**L-xylulose reductase (DCXR) in Equus caballus**

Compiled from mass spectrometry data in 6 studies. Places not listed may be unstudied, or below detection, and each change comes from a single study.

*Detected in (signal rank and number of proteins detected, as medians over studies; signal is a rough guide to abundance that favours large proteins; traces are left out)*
- left atrium  no. 1000 of 3100 (3 studies, 850 to 1300)
- left ventricle  no. 1100 of 3600 (2 studies, 940 to 1300)
- right ventricle  no. 1400 of 4600 (1 study)
- right atrium  no. 1300 of 3900 (2 studies, 1100 to 1500)
- endometrium  no. 1200 of 2000 (1 study)
- articular cartilage  no. 1800 of 3000 (1 study)
- superficial digital flexor tendon  no. 2600 of 4600 (1 study)
- common digital extensor tendon  no. 2600 of 3800 (1 study)